Plasmodium falciparum Structural maintenance of chromosomes protein 1, putative (PF3D7_1130700)

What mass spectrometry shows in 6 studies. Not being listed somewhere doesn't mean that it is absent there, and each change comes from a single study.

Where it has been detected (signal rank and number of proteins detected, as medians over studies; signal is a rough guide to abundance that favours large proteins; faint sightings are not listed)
- stage V gametocytes [no. 870 of 2300 (1 study)]
- cultured cells [no. 1200 of 3800 (2 studies, 1100 to 1200)]
- gametocytes [no. 1200 of 4300 (1 study)]
- asexual blood stage (Plasmodium falciparum with Homo sapiens) [no. 2200 of 5900 (1 study)]

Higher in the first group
- GD1 knockout vs wild type, day 3, in Plasmodium falciparum gametocytes in cultured human red blood cells: 1.6-fold (n=5)
- GD1 knockout vs wild type, day 5, in Plasmodium falciparum gametocytes in cultured human red blood cells: 1.6-fold (n=5)

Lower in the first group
- GID2 knockout vs wild type, in Plasmodium falciparum parasites in cultured human red blood cells, whole cell lysate: 1.6-fold (n=5)

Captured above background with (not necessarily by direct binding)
- PF3D7_0306100-GFP pull-down vs control beads, in GFP-trap pull-downs from nuclear extract of mixed-stage asexual Plasmodium falciparum 3D7 parasites: 3.9-fold (n=4)
- SPM3-BirA*-GFP pull-down vs parental control pull-down, in streptavidin pull-downs from Plasmodium falciparum 3D7-iGP stage III gametocytes grown in human erythrocytes: 2.1-fold (n=3)